Clostridioides difficile rplD 50S ribosomal protein L4

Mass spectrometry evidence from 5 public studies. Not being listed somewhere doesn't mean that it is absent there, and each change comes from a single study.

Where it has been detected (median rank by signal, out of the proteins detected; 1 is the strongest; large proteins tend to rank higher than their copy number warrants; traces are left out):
cultured cells — rank 48 of 1600 (3 studies, 24 to 62)
cultured cells (Clostridioides difficile with Agathobacter rectalis) — rank 60 of 1700 (1 study)
spores — rank 520 of 1100 (1 study)

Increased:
co-culture with Bifidobacterium longum (separated by transwell membrane, 10 h) vs monoculture — Clostridioides difficile ATCC 9689 cells grown in RCM medium in a transwell bottom chamber — 1.6-fold (n=4)